**Actin-related protein 2/3 complex subunit 3 (ARC18) in Saccharomyces cerevisiae**

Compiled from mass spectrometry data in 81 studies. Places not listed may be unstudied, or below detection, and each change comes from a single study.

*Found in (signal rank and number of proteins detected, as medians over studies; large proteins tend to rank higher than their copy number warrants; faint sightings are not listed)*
• cultured cells — #980 of 3200 (77 studies, middle half 780 to 1100)
• meiotic cells — #880 of 2600 (1 study)
• colonies — #900 of 2500 (1 study)

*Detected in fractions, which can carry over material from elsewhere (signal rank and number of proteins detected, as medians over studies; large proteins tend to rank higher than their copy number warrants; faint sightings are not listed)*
• cultured cells, 78,000 g pellet — #560 of 2800 (1 study)
• cultured cells, mitochondria — #710 of 4100 (1 study)
• cultured cells, nucleus — #870 of 3300 (1 study)
• cultured cells, 24,000 g pellet — #970 of 3400 (1 study)

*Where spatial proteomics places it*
• actin-associated — yeast cells
• actin cytoskeleton — yeast cells

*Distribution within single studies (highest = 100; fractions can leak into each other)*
• fractions of cultured cells: whole 100, crude membranes 78, carbonate-washed membranes 30, ER membranes, Rtn1 immunoisolation 19
• fractions of cultured cells: 78,000 g pellet 100, 1,000 g pellet 67, cytosol 65, 3,000 g pellet 59, down to 6,000 g pellet 46

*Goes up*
• wild-type Saccharomyces cerevisiae cells grown in SCD medium; tunicamycin (4 h) vs untreated: 1.5× (n=4)
• mitochondria isolated from Saccharomyces cerevisiae YPH499 cells; Sam37 S194E,S199E,T201E phosphomimetic mutant vs wild type, both at 37 °C: 1.5× (n=4)
• mitochondria isolated from Saccharomyces cerevisiae YPH499 cells; 37 °C vs 23 °C in wild type: 1.7× (n=4)

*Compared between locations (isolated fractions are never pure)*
• Saccharomyces cerevisiae cells expressing Elo3 bait grown in SCD complete medium; Elo3-isolated ER membranes vs whole cell lysate: 2.1× lower (n=3)